== prfA, Peptide chain release factor 1, Bacillus subtilis [P45872] ==

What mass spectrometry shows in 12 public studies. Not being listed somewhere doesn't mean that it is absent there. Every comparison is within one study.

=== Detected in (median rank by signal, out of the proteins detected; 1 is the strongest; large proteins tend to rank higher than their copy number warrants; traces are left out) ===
spores and germinating cells	rank 190 of 1500 (1 study)
cultured cells	rank 290 of 1700 (8 studies, middle half 240 to 330)
spores	rank 340 of 1500 (2 studies, 220 to 470)
pellicle biofilm	rank 510 of 2500 (1 study)

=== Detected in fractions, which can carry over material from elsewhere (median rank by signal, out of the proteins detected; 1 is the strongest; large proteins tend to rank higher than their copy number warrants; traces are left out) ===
cultured cells, soluble fraction	rank 190 of 1700 (1 study)

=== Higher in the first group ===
ymcA deletion vs wild type, late exponential phase [Bacillus subtilis 168 cells grown in LB]: 1.7× (n=4)
ymcA deletion vs (p)ppGpp0 parent, late exponential phase [Bacillus subtilis 168 cells grown in LB]: 1.8× (n=4)